**Metallopeptidase, zinc binding (PP_4657), Pseudomonas putida**

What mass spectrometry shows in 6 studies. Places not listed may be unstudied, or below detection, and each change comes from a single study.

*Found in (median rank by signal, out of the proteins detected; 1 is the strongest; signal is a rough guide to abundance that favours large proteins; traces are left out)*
cultured cells [#1100 of 1900 (5 studies, 570 to 1200)]

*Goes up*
fleQ deletion vs parent strain — engineered Pseudomonas putida KT2440 strain 2162 cells — 2.5-fold (n=4)
acetate vs glucose as carbon source — Pseudomonas putida KT2440 wild-type strain cultures — 5.1-fold (n=3)
CRISPRi of PP_0813, PP_0815, PP_1317 vs control strain — Pseudomonas putida KT2440 isoprenol-producing CRISPRi strains — 2.7-fold (n=3)

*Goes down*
gacA E197K and fabB L77P double mutant vs parental strain, both grown in 100 mM acetate — genome-reduced Pseudomonas putida KT2440 SEM1.4 cells grown on acetate minimal medium — 3.1-fold (n=4)